**WDR97 (WD repeat-containing protein 97) in Homo sapiens**

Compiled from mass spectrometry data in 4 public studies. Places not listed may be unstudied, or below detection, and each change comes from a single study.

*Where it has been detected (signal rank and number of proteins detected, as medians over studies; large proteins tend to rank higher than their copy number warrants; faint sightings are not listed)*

decidua  no. 990 of 1900 (1 study)
SW620 cells  no. 4800 of 7200 (1 study)

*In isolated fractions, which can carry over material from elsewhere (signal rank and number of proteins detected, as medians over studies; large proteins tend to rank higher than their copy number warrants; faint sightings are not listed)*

blood plasma, extracellular vesicles  no. 250 of 1600 (2 studies, 50 to 460)